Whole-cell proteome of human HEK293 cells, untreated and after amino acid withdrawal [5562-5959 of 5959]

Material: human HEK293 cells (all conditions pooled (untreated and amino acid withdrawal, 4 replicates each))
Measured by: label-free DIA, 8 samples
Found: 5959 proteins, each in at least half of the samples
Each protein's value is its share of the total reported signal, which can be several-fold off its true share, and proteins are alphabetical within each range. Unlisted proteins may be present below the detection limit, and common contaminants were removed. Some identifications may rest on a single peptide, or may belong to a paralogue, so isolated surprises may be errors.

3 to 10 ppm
ABCC1 (Multidrug resistance-associated protein 1); AMOTL2 (Angiomotin-like protein 2); ARFRP1 (ADP-ribosylation factor-related protein 1); ARG2 (Arginase-2, mitochondrial); ARV1 (Protein ARV1); BAP1 (Ubiquitin carboxyl-terminal hydrolase BAP1); BARGIN/SH3BP1 (Bargin); BLTP3B (Bridge-like lipid transfer protein family member 3B); C15orf39 (Uncharacterized protein C15orf39); CACHD1 (VWFA and cache domain-containing protein 1).
CAPG (Macrophage-capping protein); CASP6 (Caspase-6); CCDC71L (Coiled-coil domain-containing protein 71L); CDCA7 (Cell division cycle-associated protein 7); CDK5RAP1 (Mitochondrial tRNA methylthiotransferase CDK5RAP1); CNRIP1 (CB1 cannabinoid receptor-interacting protein 1); CNTROB (Centrobin); COQ6 (Ubiquinone biosynthesis monooxygenase COQ6, mitochondrial); CORO1A (Coronin-1A); COX15 (Heme A synthase COX15).
CRADD (Death domain-containing protein CRADD); CRAMP1 (Protein cramped-like); CRTC3 (CREB-regulated transcription coactivator 3); DAB2 (Disabled homolog 2); DHODH (Dihydroorotate dehydrogenase (quinone), mitochondrial); DMXL1 (DmX-like protein 1); DONSON (Protein downstream neighbor of Son); DTNBP1 (Dysbindin); DXO (Decapping and exoribonuclease protein); EIF2AK4 (eIF-2-alpha kinase GCN2).
EMILIN2 (EMILIN-2); ENGASE (Cytosolic endo-beta-N-acetylglucosaminidase); ERBB2 (Receptor tyrosine-protein kinase erbB-2); FAAP100 (Fanconi anemia core complex-associated protein 100); FAM193A (Protein FAM193A); FARP1 (FERM, ARHGEF and pleckstrin domain-containing protein 1); FBXO21 (F-box only protein 21); FBXO42 (F-box only protein 42); FBXW9 (F-box/WD repeat-containing protein 9); FNIP1 (Folliculin-interacting protein 1).
FOXP4 (Forkhead box protein P4); GCHFR (GTP cyclohydrolase 1 feedback regulatory protein); GHDC (GH3 domain-containing protein); GPR180 (Integral membrane protein GPR180); GRAMD1A (Protein Aster-A); GTPBP6 (Putative GTP-binding protein 6); HEMK2 (Methyltransferase HEMK2); IFT81 (Intraflagellar transport protein 81 homolog); IKZF3 (Zinc finger protein Aiolos); IQCJ-SCHIP1/SCHIP1 (IQCJ-SCHIP1 readthrough transcript protein).
IREB2 (Iron-responsive element-binding protein 2); ITFG2 (KICSTOR complex protein ITFG2); KCTD10 (BTB/POZ domain-containing adapter for CUL3-mediated RhoA degradation protein 3); KCTD2 (BTB/POZ domain-containing protein KCTD2); KCTD9 (BTB/POZ domain-containing protein KCTD9); MAGED1 (Melanoma-associated antigen D1); MEAK7 (MTOR-associated protein MEAK7); MED11 (Mediator of RNA polymerase II transcription subunit 11); MED13 (Mediator of RNA polymerase II transcription subunit 13); MNX1 (Motor neuron and pancreas homeobox protein 1).
MOSPD2 (Motile sperm domain-containing protein 2); MPHOSPH9 (M-phase phosphoprotein 9); MSMO1 (Methylsterol monooxygenase 1); MTNAP1 (Mitochondrial nucleoid-associated protein 1); NAXD (ATP-dependent (S)-NAD(P)H-hydrate dehydratase); NCOA7 (Nuclear receptor coactivator 7); NDEL1 (Nuclear distribution protein nudE-like 1); NFIB (Nuclear factor 1 B-type); NFIX (Nuclear factor 1 X-type); NHSL3 (NHS-like protein 3).
NIN (Ninein); NOMO3/NOMO2 (BOS complex subunit NOMO3); NOTCH1 (Neurogenic locus notch homolog protein 1); NR2F2 (COUP transcription factor 2); NUFIP1 (FMR1-interacting protein NUFIP1); OSBPL6 (Oxysterol-binding protein-related protein 6); OXSM (3-oxoacyl-[acyl-carrier-protein] synthase, mitochondrial); PGS1 (CDP-diacylglycerol--glycerol-3-phosphate 3-phosphatidyltransferase, mitochondrial); PHF12 (PHD finger protein 12); PHLDA3 (Pleckstrin homology-like domain family A member 3).
PLEKHA3 (Pleckstrin homology domain-containing family A member 3); PODXL2 (Podocalyxin-like protein 2); POLR3H (DNA-directed RNA polymerase III subunit RPC8); PSD3 (PH and SEC7 domain-containing protein 3); PTPRK (Receptor-type tyrosine-protein phosphatase kappa); RAB11FIP5 (Rab11 family-interacting protein 5); RMI1 (RecQ-mediated genome instability protein 1); RNF31 (E3 ubiquitin-protein ligase RNF31); ROBO1 (Roundabout homolog 1); RPGR (X-linked retinitis pigmentosa GTPase regulator).
RTKN (Rhotekin); SAMD4A (Protein Smaug homolog 1); SASH1 (SAM and SH3 domain-containing protein 1); SCLT1 (Sodium channel and clathrin linker 1); SESTD1 (SEC14 domain and spectrin repeat-containing protein 1); SGSH (N-sulphoglucosamine sulphohydrolase); SH2B1 (SH2B adapter protein 1); SHROOM1 (Protein Shroom1); SHROOM2 (Protein Shroom2); SIK3 (Serine/threonine-protein kinase SIK3).
SIN3B (Paired amphipathic helix protein Sin3b); SIVA1 (Apoptosis regulatory protein Siva); SLC25A17 (Peroxisomal membrane protein PMP34); SLC29A1 (Equilibrative nucleoside transporter 1); SMUG1 (Single-strand selective monofunctional uracil DNA glycosylase); SMYD2 (N-lysine methyltransferase SMYD2); SNAPC4 (snRNA-activating protein complex subunit 4); SNTB1 (Beta-1-syntrophin); SPRYD7 (SPRY domain-containing protein 7); STAT6 (Signal transducer and activator of transcription 6).
STRADA (STE20-related kinase adapter protein alpha); SYF2 (Pre-mRNA-splicing factor SYF2); TAF1A (TATA box-binding protein-associated factor RNA polymerase I subunit A); TIMM17A (Mitochondrial import inner membrane translocase subunit Tim17-A); TLE5 (TLE family member 5); TMEM237 (Transmembrane protein 237); TMEM41B (Transmembrane protein 41B); TNFAIP8 (Tumor necrosis factor alpha-induced protein 8); TNIK (TRAF2 and NCK-interacting protein kinase); TSPAN13 (Tetraspanin-13).
TUB (Tubby protein homolog); USP37 (Ubiquitin carboxyl-terminal hydrolase 37); VANGL1 (Vang-like protein 1); VMP1 (Vacuole membrane protein 1); VPS37A (Vacuolar protein sorting-associated protein 37A); VTI1A (Vesicle transport through interaction with t-SNAREs homolog 1A); ZFP64 (Zinc finger protein 64); ZKSCAN1 (Zinc finger protein with KRAB and SCAN domains 1); ZNF121 (Zinc finger protein 121); ZNF385A (Zinc finger protein 385A).
ZNF507 (Zinc finger protein 507).

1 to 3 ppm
ACSF3 (Malonate--CoA ligase ACSF3, mitochondrial); AGRN (Agrin); ALAS1 (5-aminolevulinate synthase, non-specific, mitochondrial); ALG11 (GDP-Man:Man(3)GlcNAc(2)-PP-Dol alpha-1,2-mannosyltransferase); ALKBH2 (DNA oxidative demethylase ALKBH2); ALKBH6 (Probable RNA/DNA demethylase ALKBH6); ALX4 (Homeobox protein aristaless-like 4); AMOTL1 (Angiomotin-like protein 1); ANKRD11 (Ankyrin repeat domain-containing protein 11); AP5Z1 (AP-5 complex subunit zeta-1); ARHGAP18 (Rho GTPase-activating protein 18); ARHGEF11 (Rho guanine nucleotide exchange factor 11); ARMC9 (LisH domain-containing protein ARMC9); ASAP1 (Arf-GAP with SH3 domain, ANK repeat and PH domain-containing protein 1); ASB3 (Ankyrin repeat and SOCS box protein 3); ATAD5 (ATPase family AAA domain-containing protein 5); ATG101 (Autophagy-related protein 101); ATG14 (Beclin 1-associated autophagy-related key regulator); ATP5IF1 (ATPase inhibitor, mitochondrial); BCAP29 (B-cell receptor-associated protein 29); BDP1 (Transcription factor TFIIIB component B'' homolog); BLTP3A (Bridge-like lipid transfer protein family member 3A); BORCS8 (BLOC-1-related complex subunit 8); BTBD2 (BTB/POZ domain-containing protein 2); C1orf50 (Uncharacterized protein C1orf50); C2CD3 (C2 domain-containing protein 3); C6orf89 (Bombesin receptor-activated protein C6orf89); CAP2 (Adenylyl cyclase-associated protein 2); CAVIN1 (Caveolae-associated protein 1).
CCM2 (Cerebral cavernous malformations 2 protein); CCP110 (Centriolar coiled-coil protein of 110 kDa); CDH2 (Cadherin-2); CDT1 (DNA replication factor Cdt1); CEP85L (Centrosomal protein of 85 kDa-like); CIBAR1 (CBY1-interacting BAR domain-containing protein 1); CKAP2L (Cytoskeleton-associated protein 2-like); CLU (Clusterin); CNTRL (Centriolin); COP1 (E3 ubiquitin-protein ligase COP1); COQ5 (2-methoxy-6-polyprenyl-1,4-benzoquinol methylase, mitochondrial); CPAP (Centrosomal P4.1-associated protein); CRACD (Capping protein-inhibiting regulator of actin dynamics); CRCP (DNA-directed RNA polymerase III subunit RPC9); CRYBG3 (Very large A-kinase anchor protein); DAPK1 (Death-associated protein kinase 1); DLGAP4 (Disks large-associated protein 4); DMD (Dystrophin); DNAH8 (Dynein axonemal heavy chain 8); DNAJB14 (DnaJ homolog subfamily B member 14); DNAJC1 (DnaJ homolog subfamily C member 1); DNMT3B (DNA (cytosine-5)-methyltransferase 3B); DUS4L (tRNA-dihydrouridine(20a/20b) synthase [NAD(P)+]-like); DYNC2I2 (Cytoplasmic dynein 2 intermediate chain 2); E2F8 (Transcription factor E2F8); EID2 (EP300-interacting inhibitor of differentiation 2); ELK1 (ETS domain-containing protein Elk-1); EPC2 (Enhancer of polycomb homolog 2); FAHD2B (Oxaloacetate tautomerase FAHD2B, mitochondrial).
FAM20B (Glycosaminoglycan xylosylkinase); FANCE (Fanconi anemia group E protein); FBN2 (Fibrillin-2); FER (Tyrosine-protein kinase Fer); FOXK2 (Forkhead box protein K2); FOXP1 (Forkhead box protein P1); GALNT17 (Polypeptide N-acetylgalactosaminyltransferase 17); GATA2 (Endothelial transcription factor GATA-2); GATAD1 (GATA zinc finger domain-containing protein 1); GFAP (Glial fibrillary acidic protein); GLI3 (Transcriptional activator GLI3); GOLGA6L6/GOLGA6L22 (Golgin subfamily A member 6-like protein 6); GPATCH2 (G patch domain-containing protein 2); GPR89A/GPR89B (Golgi pH regulator A); HASPIN (Serine/threonine-protein kinase haspin); HDAC4 (Histone deacetylase 4); HEATR5A (HEAT repeat-containing protein 5A); HERC1 (Probable E3 ubiquitin-protein ligase HERC1); HLA-C (HLA class I histocompatibility antigen, C alpha chain); HOXA5 (Homeobox protein Hox-A5); ID1 (DNA-binding protein inhibitor ID-1); IFIT5 (Interferon-induced protein with tetratricopeptide repeats 5); IFNGR1 (Interferon gamma receptor 1); IFT74 (Intraflagellar transport protein 74 homolog); ITPR2 (Inositol 1,4,5-trisphosphate-gated calcium channel ITPR2); KLHDC4 (Kelch domain-containing protein 4); KMT2C (Histone-lysine N-methyltransferase 2C); LMTK2 (Serine/threonine-protein kinase LMTK2); MACIR (Macrophage immunometabolism regulator).
MADD (MAP kinase-activating death domain protein); MAGI1 (Membrane-associated guanylate kinase, WW and PDZ domain-containing protein 1); MALSU1 (Mitochondrial assembly of ribosomal large subunit protein 1); MAN1B1 (Endoplasmic reticulum mannosyl-oligosaccharide 1,2-alpha-mannosidase); MAPK7 (Mitogen-activated protein kinase 7); MARF1 (Meiosis regulator and mRNA stability factor 1); MBLAC2 (Acyl-coenzyme A thioesterase MBLAC2); MCRIP2 (MAPK regulated corepressor interacting protein 2); MEIS1 (Homeobox protein Meis1); MELK (Maternal embryonic leucine zipper kinase); MFSD8 (Major facilitator superfamily domain-containing protein 8); MID1IP1 (Mid1-interacting protein 1); MIER3 (Mesoderm induction early response protein 3); MMADHC (Cobalamin trafficking protein CblD); MNT (Max-binding protein MNT); MON1A (Vacuolar fusion protein MON1 homolog A); MRPL30 (Large ribosomal subunit protein uL30m); MRTFA (Myocardin-related transcription factor A); MTO1 (5-taurinomethyluridine-[tRNA] synthase subunit MTO1, mitochondrial); MVB12B (Multivesicular body subunit 12B); MVK (Mevalonate kinase); NAB1 (NGFI-A-binding protein 1); NAT1 (Arylamine N-acetyltransferase 1); NDUFAF1 (Complex I intermediate-associated protein 30, mitochondrial); NEK3 (Serine/threonine-protein kinase Nek3); NEU3 (Sialidase-3); NFATC3 (Nuclear factor of activated T-cells, cytoplasmic 3); NFKB2 (Nuclear factor NF-kappa-B p100 subunit); NRGN (Neurogranin).
NRP1 (Neuropilin-1); ODR4 (Protein odr-4 homolog); OSBPL1A (Oxysterol-binding protein-related protein 1); OSBPL2 (Oxysterol-binding protein-related protein 2); PAN3 (PAN2-PAN3 deadenylation complex subunit PAN3); PARP4 (Protein mono-ADP-ribosyltransferase PARP4); PATZ1 (POZ-, AT hook-, and zinc finger-containing protein 1); PCCB (Propionyl-CoA carboxylase beta chain, mitochondrial); PCGF3 (Polycomb group RING finger protein 3); PER1 (Period circadian protein homolog 1); PHF20L1 (PHD finger protein 20-like protein 1); PIAS2 (E3 SUMO-protein ligase PIAS2); PIK3CB (Phosphatidylinositol 4,5-bisphosphate 3-kinase catalytic subunit beta isoform); PIK3R1 (Phosphatidylinositol 3-kinase regulatory subunit alpha); PLCD3 (1-phosphatidylinositol 4,5-bisphosphate phosphodiesterase delta-3); PMS1 (PMS1 protein homolog 1); PPM1H (Protein phosphatase 1H); PPTC7 (Protein phosphatase PTC7 homolog); PRR14L (Protein PRR14L); PSEN1 (Presenilin-1); PSRC1 (Proline/serine-rich coiled-coil protein 1); PTER (N-acetyltaurine hydrolase); PTPMT1 (Phosphatidylglycerophosphatase and protein-tyrosine phosphatase 1); PXMP2 (Peroxisomal membrane protein 2); R3HCC1L (Coiled-coil domain-containing protein R3HCC1L); R3HDM4 (R3H domain-containing protein 4); RAB11A (Ras-related protein Rab-11A); RAB3IP (Rab-3A-interacting protein); RASA1 (Ras GTPase-activating protein 1).
RCHY1 (RING finger and CHY zinc finger domain-containing protein 1); RENBP (N-acylglucosamine 2-epimerase); REST (RE1-silencing transcription factor); RFXANK (DNA-binding protein RFXANK); RNF123 (E3 ubiquitin-protein ligase RNF123); RNF168 (E3 ubiquitin-protein ligase RNF168); RREB1 (Ras-responsive element-binding protein 1); RUFY2 (RUN and FYVE domain-containing protein 2); SAYSD1 (SAYSvFN domain-containing protein 1); SETD5 (Histone-lysine N-methyltransferase SETD5); SINHCAF (SIN3-HDAC complex-associated factor); SLAIN1 (SLAIN motif-containing protein 1); SLC9A1 (Sodium/hydrogen exchanger 1); SMARCA1 (SWI/SNF-related matrix-associated actin-dependent regulator of chromatin subfamily A member 1); SMG6 (Telomerase-binding protein EST1A); SNX11 (Sorting nexin-11); SNX18 (Sorting nexin-18); SP140L (Nuclear body protein SP140-like protein); SPAG1 (Sperm-associated antigen 1); SPIRE1 (Protein spire homolog 1); SSH2 (Protein phosphatase Slingshot homolog 2); STMN3 (Stathmin-3); SUMO3 (Small ubiquitin-related modifier 3); SUPT20H (Transcription factor SPT20 homolog); SYNE1 (Nesprin-1); TAB3 (TGF-beta-activated kinase 1 and MAP3K7-binding protein 3); TADA2B (Transcriptional adapter 2-beta); TASOR2 (Protein TASOR 2); TATDN2 (3'-5' RNA nuclease TATDN2).
TBC1D2B (TBC1 domain family member 2B); TBX18 (T-box transcription factor TBX18); TCF12 (Transcription factor 12); TET2 (Methylcytosine dioxygenase TET2); TGOLN2 (Trans-Golgi network integral membrane protein 2); THNSL1 (Threonine synthase-like 1); TNRC18 (Trinucleotide repeat-containing gene 18 protein); TPRN (Taperin); TRAF7 (E3 ubiquitin-protein ligase TRAF7); TRAM1 (Translocating chain-associated membrane protein 1); TSPY9/TSPY2/TSPY3/… (Testis-specific Y-encoded protein 9); TTC17 (Tetratricopeptide repeat protein 17); TTLL4 (Tubulin monoglutamylase TTLL4); TUBB8 (Tubulin beta-8 chain); TUBGCP5 (Gamma-tubulin complex component 5); TWNK (Twinkle mtDNA helicase); UACA (Uveal autoantigen with coiled-coil domains and ankyrin repeats); UGT8 (2-hydroxyacylsphingosine 1-beta-galactosyltransferase); UMAD1 (UBAP1-MVB12-associated (UMA)-domain containing protein 1); VPS41 (Vacuolar protein sorting-associated protein 41 homolog); VWA8 (von Willebrand factor A domain-containing protein 8); WFS1 (Wolframin); WNK2 (Serine/threonine-protein kinase WNK2); WNK3 (Serine/threonine-protein kinase WNK3); ZBED3 (Zinc finger BED domain-containing protein 3); ZBTB14 (Zinc finger and BTB domain-containing protein 14); ZER1 (Protein zer-1 homolog); ZMAT3 (Zinc finger matrin-type protein 3); ZNF316 (Zinc finger protein 316).
ZNF335 (Zinc finger protein 335); ZNF579 (Zinc finger protein 579); ZNF696 (Zinc finger protein 696).

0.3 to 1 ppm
ACP6 (Lysophosphatidic acid phosphatase type 6); AMER1 (APC membrane recruitment protein 1); AMMECR1 (Nuclear protein AMMECR1); AP4B1 (AP-4 complex subunit beta-1); ASNSD1 (Asparagine synthetase domain-containing protein 1); ATF3 (Cyclic AMP-dependent transcription factor ATF-3); ATP11B (Phospholipid-transporting ATPase IF); ATP13A2 (Polyamine-transporting ATPase 13A2); CASP8AP2 (CASP8-associated protein 2); CENPC (Centromere protein C); CENPU (Centromere protein U); CEP57L1 (Centrosomal protein CEP57L1); COX7B (Cytochrome c oxidase subunit 7B, mitochondrial); DEPTOR (DEP domain-containing mTOR-interacting protein); DNAJC16 (DnaJ homolog subfamily C member 16); EIF2AK1 (Eukaryotic translation initiation factor 2-alpha kinase 1); FADS1 (Acyl-CoA (8-3)-desaturase); FAM114A1 (Protein NOXP20); FRAT2 (GSK-3-binding protein FRAT2); GAP43 (Neuromodulin); H2AX (Histone H2AX); HECA (Headcase protein homolog); INPP5J (Phosphatidylinositol 4,5-bisphosphate 5-phosphatase A); KANSL2 (KAT8 regulatory NSL complex subunit 2); KIAA0586 (Protein TALPID3); KSR1 (Kinase suppressor of Ras 1); LIN7A (Protein lin-7 homolog A); MFSD10 (Major facilitator superfamily domain-containing protein 10).
MLLT10 (Protein AF-10); MT-CO3 (Cytochrome c oxidase subunit 3); MT1HL1/MT1H (Metallothionein 1H-like protein 1); MTG2 (Mitochondrial ribosome-associated GTPase 2); MYO19 (Unconventional myosin-XIX); NBPF19/NBPF26/NBPF20/… (NBPF family member NBPF19); NOL4L (Nucleolar protein 4-like); NSMAF (Protein FAN); PLPP6 (Polyisoprenoid diphosphate/phosphate phosphohydrolase PLPP6); POC5 (Centrosomal protein POC5); POGK (Pogo transposable element with KRAB domain); PYROXD1 (Pyridine nucleotide-disulfide oxidoreductase domain-containing protein 1); RFX7 (DNA-binding protein RFX7); RNF167 (E3 ubiquitin-protein ligase RNF167); SESN3 (Sestrin-3); SIRT3 (NAD-dependent protein deacetylase sirtuin-3, mitochondrial); SLC27A3 (Long-chain fatty acid transport protein 3); SLC38A9 (Neutral amino acid transporter 9); SPECC1 (Cytospin-B); STK33 (Serine/threonine-protein kinase 33); TBC1D5 (TBC1 domain family member 5); TECPR1 (Tectonin beta-propeller repeat-containing protein 1); TMEM245 (Transmembrane protein 245); UBN1 (Ubinuclein-1); UNC93B1 (Protein unc-93 homolog B1); USP9Y (Ubiquitin carboxyl-terminal hydrolase 9Y).

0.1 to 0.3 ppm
C6orf136 (Uncharacterized protein C6orf136); FIG4 (Polyphosphoinositide phosphatase); MED31 (Mediator of RNA polymerase II transcription subunit 31); NRIP1 (Nuclear receptor-interacting protein 1); RTTN (Rotatin).

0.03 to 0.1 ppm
E4F1 (Transcription factor E4F1).

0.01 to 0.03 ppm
UBE2E2 (Ubiquitin-conjugating enzyme E2 E2).